Title: Cytochrome P450 2B1 (Cyp2b1), Rattus norvegicus

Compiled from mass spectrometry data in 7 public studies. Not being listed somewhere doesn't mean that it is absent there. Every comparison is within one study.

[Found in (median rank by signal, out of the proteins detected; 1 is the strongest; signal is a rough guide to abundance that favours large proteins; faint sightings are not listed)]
- lung  rank 400 of 5100 (3 studies, 140 to 510)
- spleen  rank 460 of 2600 (1 study)
- testis  rank 1500 of 5600 (1 study)
- liver  rank 1600 of 3100 (4 studies, 980 to 2300)
- brain  rank 1900 of 2800 (1 study)
- kidney  rank 2600 of 5100 (1 study)

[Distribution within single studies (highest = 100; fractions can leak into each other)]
- lung 100, spleen 79, liver 33, brain 14
- lung 100, testis 59, kidney 16

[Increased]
- liver of adult male Sprague-Dawley rats fed a standard diet; low-dose disulfiram vs control diet: 5.2-fold (n=8)
- liver of adult male Sprague-Dawley rats fed a standard diet; high-dose disulfiram vs control diet: 7.5-fold (n=8)
- rat 3D liver microtissues (spheroids of hepatocytes); 750 µM phenobarbital (72 h) vs untreated: 33-fold (n=4)

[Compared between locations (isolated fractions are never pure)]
- Rattus norvegicus; kidney vs lung: 14-fold lower (n=8, technical repeats)
- Rattus norvegicus; lung vs kidney: 4.7-fold higher (n=4)